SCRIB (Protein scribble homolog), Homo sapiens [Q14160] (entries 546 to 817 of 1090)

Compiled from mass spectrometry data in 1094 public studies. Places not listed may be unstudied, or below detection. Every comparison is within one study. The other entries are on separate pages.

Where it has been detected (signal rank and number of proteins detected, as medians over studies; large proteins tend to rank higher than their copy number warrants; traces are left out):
skin: no. 2200 of 3700 (7 studies, 1600 to 2500)
thyroid gland: no. 2300 of 4100 (2 studies, 2100 to 2500)
C-28/I2 cells: no. 2200 of 3800 (1 study)
Ramos cells: no. 2900 of 6700 (2 studies, 2500 to 3300)
patient-derived glioblastoma cells: no. 2300 of 4100 (1 study)
epithelial cells: no. 1900 of 2900 (1 study)
Hs 766T cells: no. 1900 of 2700 (1 study)
liver endothelial cells: no. 3300 of 8400 (1 study)
CD4+CCR6+ T cells: no. 2500 of 5000 (1 study)
honeycomb cyst airway: no. 2100 of 3500 (1 study)
frontal lobe: no. 2000 of 3000 (1 study)
iris: no. 1900 of 2800 (1 study)
iPSC-derived midbrain progenitor cells: no. 3000 of 6700 (1 study)
OMM2.3 cells: no. 2100 of 3300 (1 study)
SW480 and SW620 cells: no. 2200 of 3700 (1 study)
nasal epithelium ALI culture (Homo sapiens with Severe acute respiratory syndrome coronavirus 2): no. 2400 of 4300 (1 study)
coronary artery endothelial cells: no. 2500 of 4700 (3 studies, 1400 to 3300)
HFF-1 cells (Homo sapiens with Monkeypox virus): no. 2000 of 3000 (1 study)
mammary epithelial and breast cancer cell lines: no. 2400 of 4300 (1 study)
CuFi-5 cells: no. 2200 of 3700 (1 study)
HFFF2 cells (Homo sapiens with Human betaherpesvirus 5): no. 3000 of 6800 (1 study)
paraganglioma: no. 2200 of 3500 (1 study)
pheochromocytoma cells: no. 2200 of 3600 (1 study)
coronary artery smooth muscle cells: no. 2200 of 3600 (2 studies, 2100 to 2300)
telencephalic organoids: no. 2900 of 5900 (1 study)
cardiac microtissue: no. 2100 of 3300 (1 study)
NBL-S cells: no. 2300 of 3900 (1 study)
fibroblasts (Homo sapiens with Murine respirovirus): no. 3200 of 7300 (1 study)
entorhinal cortex: no. 2600 of 4800 (1 study)
KMS-34 cells: no. 2600 of 4700 (1 study)
substantia nigra: no. 2800 of 5200 (1 study)
monocyte-derived mature dendritic cells (Homo sapiens with Human alphaherpesvirus 1): no. 2400 of 3900 (1 study)
left atrium: no. 2800 of 5300 (1 study)
iPSC-derived cardiomyocyte differentiation culture: no. 2500 of 4400 (1 study)
AMO-1 cells: no. 2800 of 5300 (1 study)
oral squamous cell carcinoma: no. 2600 of 4600 (1 study)
teratoma: no. 2300 of 3400 (1 study)
right atrium: no. 2800 of 5200 (2 studies)
urinary bladder: no. 2600 of 4600 (1 study)
pelvis bone marrow: no. 2900 of 5500 (1 study)
SK-HEP-1 cells: no. 2400 of 3600 (1 study)
3D bone model: no. 2300 of 3300 (1 study)
fibroblasts (Homo sapiens with human cytomegalovirus): no. 3200 of 6600 (1 study)
peripheral blood leukemia cells: no. 3000 of 5600 (3 studies, 2700 to 3200)
HMy2.C1R cells: no. 3500 of 7700 (1 study)
bone marrow stromal stem cells: no. 2400 of 3700 (1 study)
HK-2 cells (Homo sapiens with Severe acute respiratory syndrome coronavirus 2): no. 2600 of 4300 (1 study)
iPSC-derived midbrain dopaminergic neurons: no. 3300 of 6800 (2 studies, 3200 to 3400)
limbal epithelial stem cells: no. 2600 of 4100 (1 study)
bronchoalveolar lavage fluid: no. 2800 of 4600 (1 study)
blood platelets: no. 2700 of 4100 (1 study)
naive pluripotent stem cells: no. 2700 of 4300 (1 study)
skull bone marrow: no. 2700 of 4300 (1 study)
memory T cells: no. 3100 of 5500 (1 study)
BT40 cells: no. 2900 of 4600 (1 study)
monocyte-derived macrophages: no. 3200 of 5800 (5 studies, 1700 to 3900)
peripheral blood AML blasts: no. 3200 of 5500 (1 study)
thoracic aorta: no. 3600 of 6800 (1 study)
myotubes: no. 3000 of 4800 (1 study)
pleura: no. 3300 of 5500 (1 study)
CD8+ CAR-T cells: no. 3500 of 6400 (1 study)
JeKo-1 cells: no. 3300 of 5500 (1 study)
left ventricle: no. 3500 of 6200 (3 studies, 2800 to 3900)
naive T cells: no. 3400 of 5400 (1 study)
T2 cells: no. 3200 of 4700 (1 study)
Flp-In 293 cells: no. 4100 of 7700 (1 study)
microglia: no. 4000 of 7200 (1 study)
pluripotent stem cells: no. 3600 of 5600 (1 study)
RPMI-8226 cells: no. 3800 of 6200 (2 studies, 3100 to 4500)
lymphoma cell lines: no. 4700 of 9100 (1 study)
HEL cells: no. 3600 of 5500 (1 study)
mobilized peripheral blood CD34+ cells: no. 4500 of 8300 (1 study)
leukemic stem/progenitor cells: no. 4400 of 7800 (1 study)
cerebral cortex: no. 3700 of 5600 (3 studies, 3600 to 3900)
HFFF-TERT fibroblasts (Homo sapiens with human cytomegalovirus): no. 3800 of 5800 (1 study)
sperm: no. 4200 of 6800 (2 studies, 2900 to 5600)
vertebra: no. 3900 of 5700 (1 study)
soleus muscle: no. 4000 of 5800 (1 study)
2-cell embryo: no. 4100 of 6100 (1 study)
hippocampal graft (Homo sapiens with Mus musculus): no. 4800 of 7600 (1 study)

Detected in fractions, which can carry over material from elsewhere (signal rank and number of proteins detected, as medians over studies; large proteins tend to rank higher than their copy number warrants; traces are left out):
A549 cells, early endosomes (Homo sapiens with Influenza A virus): no. 140 of 7400 (1 study)
PC-3 cells, membranes: no. 120 of 4600 (1 study)
SH-SY5Y cells, mitochondria: no. 130 of 3000 (1 study)
Ewing sarcoma xenograft tumors, plasma membrane (Homo sapiens with Mus musculus): no. 130 of 1800 (1 study)
PC-3 cells, extracellular vesicles: no. 100 of 1000 (1 study)
lung adenocarcinoma cell lines, membranes: no. 160 of 2200 (1 study)
A549 cells, late endosomes (Homo sapiens with Influenza A virus): no. 320 of 7200 (1 study)
iPSC-derived motor neurons, synaptosomes: no. 220 of 3300 (1 study)
LAPC-4 cells, extracellular vesicles: no. 350 of 5600 (1 study)
plasma cells, cell surface: no. 290 of 3500 (1 study)
SK-BR-3 cells, membranes: no. 250 of 2500 (1 study)
K562 cells, mitochondria: no. 280 of 3100 (1 study)
PNT2 cells, membranes: no. 280 of 3000 (1 study)
HEK293 cells, mitochondria: no. 300 of 3100 (6 studies, 170 to 620)
MT-2 cells, extracellular vesicles (Homo sapiens with human T-lymphotropic virus 1): no. 130 of 570 (1 study)
iPSC-derived astrocytes, extracellular vesicles: no. 340 of 3600 (1 study)
N/TERT keratinocytes, cell surface: no. 300 of 2800 (1 study)
NB-EBC1 cells, plasma membrane: no. 420 of 5000 (1 study)
Kelly cells, plasma membrane: no. 360 of 3400 (1 study)
HCT116 cells, membranes: no. 390 of 3800 (1 study)
SUP-B15 cells, cell surface: no. 320 of 2300 (1 study)
NBL-S cells, plasma membrane: no. 470 of 4800 (1 study)
SK-N-BE(2)-C cells, plasma membrane: no. 490 of 4900 (1 study)
iPSC-derived astrocytes, extracellular vesicles (Homo sapiens with JC polyomavirus): no. 440 of 3600 (1 study)
HEK293T cells, extracellular vesicles: no. 340 of 2100 (3 studies, 89 to 350)
trophectoderm stem cells, extracellular vesicles: no. 350 of 2300 (1 study)
MOLM-14 cells, extracellular vesicles: no. 390 of 2800 (1 study)
SH-SY5Y cells, plasma membrane: no. 510 of 4600 (1 study)
COLO 205 cells, extracellular vesicles: no. 350 of 2100 (1 study)
SK-N-AS cells, plasma membrane: no. 500 of 4400 (1 study)
HEK293 cells, chromatin: no. 510 of 4500 (1 study)
IMR-5 cells, plasma membrane: no. 530 of 4500 (1 study)
Huh7 cells, nucleus: no. 530 of 4200 (1 study)
NCI-H358 tumoroids, extracellular matrix extract: no. 410 of 2500 (1 study)
SEM cells, cell surface: no. 400 of 2400 (1 study)
NGP cells, plasma membrane: no. 610 of 5500 (1 study)
NLF cells, plasma membrane: no. 550 of 4300 (1 study)
BV-173 cells, cell surface: no. 430 of 2500 (1 study)
U2OS cells, mitochondrial membranes: no. 520 of 3600 (1 study)
K562 cells, lysosomal insoluble fraction: no. 520 of 3600 (1 study)
HCT116 cells, nucleus: no. 610 of 4700 (1 study)
SW480 cells, extracellular vesicles: no. 360 of 1600 (2 studies, 230 to 500)
NCI-H358 cells in decellularized lung scaffold, extracellular matrix extract (Homo sapiens with Rattus norvegicus): no. 490 of 3000 (1 study)
adipocytes, mitochondria: no. 410 of 2000 (1 study)
PANC-1 cells, extracellular vesicles: no. 480 of 2500 (1 study)
OVCAR-8 cells, cell surface: no. 350 of 1300 (1 study)
HEK293 cells, nucleoplasm: no. 610 of 3700 (2 studies, 540 to 670)
MDS-L cells, nucleus: no. 500 of 2400 (1 study)
K562 cells, lysosomes: no. 650 of 3700 (1 study)
Caco-2 cells, membranes: no. 560 of 2600 (1 study)
fibroblasts, mitochondria: no. 530 of 2300 (1 study)
MDA-MB-231 cells, extracellular vesicles: no. 520 of 2100 (1 study)
Expi293F cells, extracellular vesicles: no. 630 of 2900 (1 study)
RPMI 8226 cells, cell surface: no. 600 of 2600 (2 studies, 350 to 860)
HT-29 cells, extracellular vesicles: no. 570 of 2300 (1 study)
foreskin fibroblasts, nucleus: no. 810 of 4500 (1 study)
ARPE-19 cells, early endosomes: no. 620 of 2600 (1 study)
RS4;11 cells, cell surface: no. 630 of 2600 (1 study)
rhabdomyosarcoma cells, membranes: no. 830 of 4500 (1 study)
U2OS cells, mitochondria: no. 580 of 2100 (1 study)
MCF10A cells, extracellular vesicles: no. 580 of 2100 (1 study)
TOM-1 cells, cell surface: no. 640 of 2300 (1 study)
glioblastoma cells, mitochondria-associated membranes: no. 1200 of 7500 (1 study)
HEK293F cells, nucleus: no. 1000 of 5100 (1 study)
fibroblasts, organelles (Homo sapiens with Murine respirovirus): no. 1100 of 6700 (1 study)
Jurkat cells, extracellular vesicles: no. 900 of 4100 (2 studies, 720 to 1100)
fibroblasts, organelles: no. 1100 of 6700 (1 study)
HEK293 cells, Sarkosyl-soluble fraction: no. 820 of 3300 (1 study)
neuroblastoma xenograft, plasma membrane: no. 940 of 4300 (1 study)
fibroblasts, nucleus (Homo sapiens with Murine respirovirus): no. 1200 of 6600 (1 study)
Huh7 cells, cytoplasm: no. 1100 of 5700 (1 study)
fibroblasts, nucleus: no. 1200 of 6600 (1 study)
retinal pigment epithelium, mitochondria-enriched fraction: no. 1000 of 4100 (1 study)
MRC-5 cells, membranes: no. 820 of 2800 (1 study)
HEK293T cells, microsomes: no. 1300 of 6400 (1 study)
K562 cells, NP-40-soluble fraction: no. 1200 of 5400 (1 study)
vascular smooth muscle cells, extracellular vesicles: no. 1100 of 3900 (1 study)
IMR-90 cells, insoluble fraction: no. 1500 of 7300 (1 study)
angular gyrus, sarkosyl-insoluble fraction: no. 1500 of 7500 (1 study)
HEK293 cells, soluble fraction: no. 1200 of 4300 (1 study)
cerebral cortex, microvessels: no. 1500 of 6100 (1 study)
RPE1 cells, chromatin: no. 1300 of 4600 (1 study)
metastatic melanoma tissue, extracellular vesicles: no. 1500 of 6000 (1 study)
naive pluripotent stem cells, chromatin: no. 1500 of 5600 (1 study)

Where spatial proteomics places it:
plasma membrane: MRC-5 cells, HFFF2 cells, HEK293 cells, iNeurons
mitochondrion (UniProt gives cell membrane and cell junction): NCI-H1975 cells, NCI-H2009 cells, NCI-H727 cells

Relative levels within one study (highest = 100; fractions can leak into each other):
bone cancer cell lines 100, ovary cancer cell lines 72, pleura cancer cell lines 66, endometrium cancer cell lines 66, down to thyroid cancer cells 36
hCMEC/D3 cells plasma membrane 100, HBMEC/ciB cells plasma membrane 68, hCMEC/D3 cells crude membranes 47, HBMEC/ciB cells crude membranes 34
hepatocytes 100, liver sinusoidal endothelial cells 38, hepatic stellate cells 30, Kupffer cells 6
RKO cells 100, HT-29 cells 81, induced pluripotent stem cells 56
SUP-B15 cells cell surface 100, SEM cells cell surface 56, BV-173 cells cell surface 49, TOM-1 cells cell surface 35, down to EBV B lymphoblastoid cells cell surface 15
OCI-AML3 cells 100, SIG-M5 cells 84, SKM-1 cells 80, MOLM-13 cells 75, down to U-937 cells 3
SH-4 cells 100, RPMI-7951 cells 71, A375 cells 60, G-361 cells 56, down to SK-MEL-1 cells 41
MOLT-3 cells 100, RCH-ACV cells 77, SUP-B15 cells 74, MOLT-4 cells 72, down to HPB-ALL cells 24
NUGC cells 100, MKN cells 43
fractions of trophectoderm stem cells: extracellular vesicles 100, whole 5, nanovesicles 3
CAL-33 cells 100, SK-N-AS cells 88, HEK293T cells 67, Jurkat cells 41
U2OS cells 100, HEK293T cells 62, RPE1 cells 49, HCT116 cells 48
PH5CH hepatocytes 100, HuH-6 cells 56, Hep3B cells 54, Huh7 cells 52, down to PLC/PRF/5 cells 23
MCF7 cells 100, A431 cells 59, SK-MEL-2 cells 54, SK-MEL-147 cells 52, down to NCI-H1975 cells 35
Panc 10.05 cells 100, AsPC-1 cells 72, HPAC cells 71, SW1990 cells 66, down to PANC-1 cells 54
PH5CH cells 100, PH5CM-LTb1 cells 100, PH5CH-LTm cells 94, Huh-6 cells 56, down to PLC/PRF/5 cells 23
GIN31 cells 100, GIN8 cells 55, astrocytes 48, GIN28 cells 42
KURAMOCHI cells 100, OVSAHO cells 65, IGROV1 cells 61, NIH:OVCAR-3 cells 60, down to ES-2 cells 41
fractions of HEK293T cells: microsomes 100, whole 90, REEP5-positive ER membrane vesicles 41

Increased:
human A549 lung carcinoma cells (lysate); actinomycin D + nutlin-3a vs untreated: 1.6-fold (n=3)
primary B cells isolated from human peripheral blood and cultured; EBV infection (4 days) vs uninfected: 1.3-fold (n=3)
brain microvessels isolated from post-mortem human cortex; development group (neonates and infants) vs children and adults: 1.7-fold (n=10)
human neocortex-derived neuroepithelial stem cell cultures; 30 days of differentiation vs undifferentiated stem cells: 1.6-fold (n=3)
human HCT116 colorectal cancer cells; miR-195-5p mimic vs negative control mimic: 2-fold (n=3)
extracellular vesicles from human HEK-293T cells; TSPAN2 overexpression vs CD63 overexpression: 2-fold (n=3)
hepatic progenitor cells (day 9 of differentiation) derived from human embryonic stem cells; HNF4A DNA-binding domain deletion vs wild type, at day 9: 2-fold (n=4)
human HFFF-TERT fibroblasts; MG132 (from 2 h after infection) vs no MG132, in vaccinia virus infection at 12 h: 2.9-fold (n=3)
human HT-29 colorectal adenocarcinoma cells; 50 µM mitragynine (24 h) vs DMSO vehicle: 1.6-fold (n=5)
H9 human embryonic stem cells differentiating into induced neurons by NGN2 induction; day 4 vs day 0 of neuronal differentiation: 1.6-fold (n=2)
H9 human embryonic stem cells differentiating into induced neurons by NGN2 induction; day 6 vs day 0 of neuronal differentiation: 1.4-fold (n=2)
H9 human embryonic stem cells differentiating into induced neurons by NGN2 induction; day 8 vs day 0 of neuronal differentiation: 1.3-fold (n=2)
human induced pluripotent stem cells differentiated into keratinocytes in culture; day 17 of differentiation vs day 0: 1.5-fold (n=5)
human NGN3-inducible iPSC-derived neurons (NGN3m line) differentiated in culture; day 5 vs day 0 of doxycycline-induced NGN3 differentiation: 2-fold (n=3)
human NGN3-inducible iPSC-derived neurons (NGN3m line) differentiated in culture; day 5 vs day 3 of doxycycline-induced NGN3 differentiation: 1.6-fold (n=3)
human Ff-I01 iPSCs differentiated into hepatocyte-like cells in 2D culture; day 13 of differentiation vs day 0 iPSCs: 1.4-fold (n=3)
human Ff-I01 iPSCs differentiated into hepatocyte-like cells in 2D culture; day 17 of differentiation vs day 0 iPSCs: 2.2-fold (n=2)
human Ff-I01 iPSCs differentiated into hepatocyte-like cells in 2D culture; day 21 of differentiation vs day 0 iPSCs: 1.5-fold (n=3)
immortalized human KM155C25 skeletal muscle satellite cells; differentiation day 3 (72 h) vs proliferating myoblasts (day -1): 1.3-fold (n=3)
immortalized human KM155C25 skeletal muscle satellite cells; differentiation day 4 (96 h) vs proliferating myoblasts (day -1): 1.4-fold (n=3)
liver tissue from patients with hepatocellular carcinoma; hepatocellular carcinoma tumor vs adjacent non-tumor tissue: 1.6-fold (n=124)
3D neural stem cell spheroids derived from human SBAD2 iPSCs by neural induction vs human SBAD2 induced pluripotent stem cells; day 21 neural stem cells vs day 0 iPSCs: 1.6-fold (n=5)
formalin-fixed paraffin-embedded pancreas tissue from people; acinar cell carcinoma vs normal: 1.6-fold (n=9)
human PaTu-8988T pancreatic cancer cells; 5 uM brequinar (24 h) vs DMSO: 1.3-fold (n=3)
human ReNcell neural stem cells differentiated into neurons; day 3 vs day 0 of neuronal induction, 2D culture: 1.6-fold (n=2)
human ReNcell neural stem cells differentiated into neurons; day 8 vs day 0 of neuronal induction, 2D culture: 2-fold (n=2)
human ReNcell neural stem cells differentiated into neurons; day 18 vs day 0 of neuronal induction, 2D culture: 1.5-fold (n=2)
human ReNcell neural stem cells differentiated into neurons; day 3 vs day 0 of neuronal induction, 3D culture: 1.7-fold (n=2); this study has 2 more such comparisons
laser-microdissected grey matter of temporal cortex from human post-mortem brain; semantic dementia vs non-demented controls: 1.5-fold (n=22)

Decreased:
human 22Rv1 prostate cancer cells; PeS-9 (4 µM, 48 h) vs DMSO vehicle: 1.6-fold (n=3)
human A375 melanoma cells; CR-1-31-B (10 nM, 36 h) vs DMSO: 1.6-fold (n=4)
BRAF-inhibitor-resistant human A375R melanoma cells selected with PLX4032; CR-1-31-B (10 nM, 36 h) vs DMSO: 1.5-fold (n=4)
cortical neurons differentiated from human induced pluripotent stem cells vs neural progenitor cells differentiated from human induced pluripotent stem cells; neurons vs neural progenitor cells: 2.1-fold (n=6)
10-week cortical organoids differentiated from human induced pluripotent stem cells vs human induced pluripotent stem cells (UCLiOO017-A-1 line); cortical organoids (BrainPhys medium) vs undifferentiated iPSCs: 2.4-fold (n=3)
cultured human cells; covalent PIN1 inhibitor CL41 vs DMSO: 1.3-fold (n=2)
cultured human cells; FBL knockdown vs scrambled control, 96 h: 1.3-fold (n=3)
human HEK293T cells; NDUFB10 knockout vs wild type: 1.5-fold (n=3)
human HEK293T cells; miR-34a vs negative control siRNA: 1.4-fold (n=5)
human HEK293T cells; abasic-modified miR-34a vs negative control siRNA: 1.3-fold (n=5)
human HEK293T cells; MG132 vs DMSO in cysteine-free medium: 1.6-fold (n=4)
human HFFF-TERT fibroblasts; vaccinia virus 6 h vs 18 h mock: 1.5-fold (n=3)
human HFFF-TERT fibroblasts; vaccinia virus 8 h vs 18 h mock: 1.8-fold (n=3)
human HFFF-TERT fibroblasts; vaccinia virus 12 h vs 18 h mock: 2.1-fold (n=3)
human HFFF-TERT fibroblasts; vaccinia virus 18 h vs 18 h mock: 2.5-fold (n=3)
human HFFF-TERT fibroblasts; vaccinia virus vs mock, both with AraC for 6 h: 1.5-fold (n=3)
human Huh7.5 hepatoma cells transduced with lentivirus; Zika virus infection vs mock, in empty-vector control cells: 2.2-fold (n=4)
human Huh7.5 hepatoma cells transduced with lentivirus; dengue virus 2 infection vs mock, in empty-vector control cells: 2.2-fold (n=5)
proliferative early-passage human IMR90 lung fibroblasts; DMAG-17 (3 days) vs untreated: 2.3-fold (n=3)
human iPSC-derived NGN2-induced glial-free excitatory neurons (igNeurons) differentiated from iPSCs; 9 days of differentiation vs undifferentiated iPSCs: 2-fold (n=3)
human iPSC-derived NGN2-induced glial-free excitatory neurons (igNeurons) differentiated from iPSCs; day 40 neurons vs undifferentiated iPSCs: 4-fold (n=3)
human induced pluripotent stem cells 201B7 vs human dermal fibroblasts HDF1388 in culture; iPSC 201B7 vs parental dermal fibroblasts: 3.2-fold (n=3)
small extracellular vesicles from the supernatant of human iPSC-derived astrocytes; JC polyomavirus infection (day 21) vs mock infection: 1.6-fold (n=4)
small extracellular vesicles from the supernatant of human iPSC-derived astrocytes; JC polyomavirus infection (day 28) vs mock infection: 1.8-fold (n=4)
human Ff-I01 iPSCs differentiated into hepatocyte-like cells in 2D culture; day 4 of differentiation vs day 0 iPSCs: 1.6-fold (n=2)
lysosomes isolated by Lyso-IP from human K562 CRISPRi cells (total lysosomal extract); ATP6V1E1 knockdown vs non-targeting control: 2.7-fold (n=3)
membrane proteins from human lung adenocarcinoma cell lines; CL1-5 cell line vs CL1-0 cell line: 3.3-fold (n=3)
human MCF-7 breast cancer cells FACS-sorted from 3D spheroids; co-culture with neural progenitor cells vs spheroids alone: 1.4-fold (n=4)
human MDA-MB-231 breast cancer cells vs human MCF-10A breast epithelial cells; MDA-MB-231 triple-negative breast cancer cells vs non-tumorigenic MCF-10A cells: 1.7-fold (n=9)
human MM.1S multiple myeloma cells; E14 (1 µM, 18 h) vs DMSO: 3.5-fold (n=4)
human PaTu-8902 pancreatic cancer cells; 5 uM brequinar (7 days) vs DMSO: 1.3-fold (n=3)
human RPE1 cells arrested in G1 with palbociclib; palbociclib alone (enlarged) vs palbociclib plus Torin1 for 6 days: 1.4-fold (n=3)
human SKOV3-IP1 ovarian cancer cells; 500 nM decitabine vs untreated: 1.6-fold (n=3)
patient-derived SU-DIPGXIII diffuse midline glioma cells; FB23-2 (8 µM, 24 h) vs DMSO: 1.5-fold (n=3)
PMA-differentiated human THP-1 macrophages vs human THP-1 cells; PMA-differentiated M0 macrophages vs undifferentiated THP-1 monocytes: 2.4-fold (n=3)
human VL-17A cells (HepG2 derivative overexpressing alcohol dehydrogenase and CYP2E1); 100 mM ethanol for 48 h vs untreated: 1.5-fold (n=5)

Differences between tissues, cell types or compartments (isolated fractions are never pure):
Homo sapiens A549 cells; late vs early endosomes, infected without amphotericin B: 1.6-fold lower (n=3)
Homo sapiens CD4+ T cells; membrane/organelle fraction vs cytosol, resting cells: 3-fold higher (n=3)
microdissected layers of human developing neocortex; cortical plate vs ventricular zone: 2.9-fold lower (n=4, technical repeats)
Homo sapiens cultured cells; nucleus vs cytoplasm in mock-infected cells: 7.8-fold higher (n=4)
conditioned medium of human DiFi colorectal cancer cells; exomeres vs extracellular vesicle pellet, 2D culture: quantified only in EV pellet 2D (n=3)
conditioned medium of human DiFi colorectal cancer cells; supermeres vs extracellular vesicle pellet, 2D culture: quantified only in EV pellet 2D (n=3)
conditioned medium of human DiFi colorectal cancer cells grown in a 3D hollow-fiber bioreactor; heavy EVs vs small EVs: 25-fold lower (n=4)
conditioned medium of human DiFi colorectal cancer cells grown in a 3D hollow-fiber bioreactor; non-vesicular fraction vs small EVs: quantified only in Small EVs (n=4)
laser-microdissected epithelial cells from human fallopian tube lesions and high-grade serous carcinoma; FOXJ1-positive vs FOXJ1-negative epithelium: 1.6-fold lower (n=25)
Homo sapiens foreskin fibroblasts; nuclear vs cytoplasmic fraction, mock-infected: 3.3-fold higher (n=3)
Homo sapiens HBMEC/ciB cells; plasma membrane vs crude membrane in HBMEC/ciB cells: 1.9-fold higher (n=3)
Homo sapiens hCMEC/D3 cells; plasma membrane vs crude membrane in hCMEC/D3 cells: 2.1-fold higher (n=3)
Homo sapiens HEK293 cells; plasma membrane vs whole cell lysate: 28-fold higher (n=3)
Homo sapiens HEK293F cells; nuclear fraction vs cytoplasmic fraction: 4.4-fold higher (n=4)
Homo sapiens; hepatic stellate cells vs hepatocytes: 3.1-fold lower (n=3)
Homo sapiens; HepG2 cells vs PH5CH hepatocytes: 2.3-fold lower (n=3)
Homo sapiens; HLE cells vs PH5CH hepatocytes: 2.5-fold lower (n=3)
Homo sapiens; HT-29 cells vs iPSCs: 1.5-fold higher (n=3)
Homo sapiens; KURAMOCHI vs OVSAHO cells: 1.5-fold higher (n=6)
Homo sapiens; KURAMOCHI vs NIHOVCAR3 cells: 1.7-fold higher (n=6)
Homo sapiens; KURAMOCHI vs CAOV3 cells: 1.8-fold higher (n=6)
sorted cells of the IDH1-mutant astrocytoma-derived line LGG275 after growth factor withdrawal; CD44-negative GLAST-negative oligodendrocyte-like cells vs CD44-positive GLAST-positive astrocyte-like cells: 1.8-fold lower (n=3)